**Pre-rRNA-processing protein TSR1 homolog (TSR1) in Sus scrofa**

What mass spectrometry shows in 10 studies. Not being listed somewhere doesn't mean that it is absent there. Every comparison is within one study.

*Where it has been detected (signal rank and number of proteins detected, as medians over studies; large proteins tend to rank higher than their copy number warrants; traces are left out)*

IPEC-J2 cells — rank 1300 of 2000 (1 study)
pancreatic ductal organoids — rank 2800 of 8300 (1 study)
pancreas — rank 2800 of 6500 (2 studies, 2600 to 2900)
proximal colon — rank 2200 of 3500 (1 study)
pituitary gland — rank 3000 of 6400 (1 study)
anterior pituitary cells — rank 3400 of 6400 (1 study)
endometrium — rank 3500 of 5100 (1 study)
liver — rank 3900 of 5600 (1 study)
lung — rank 4300 of 6100 (1 study)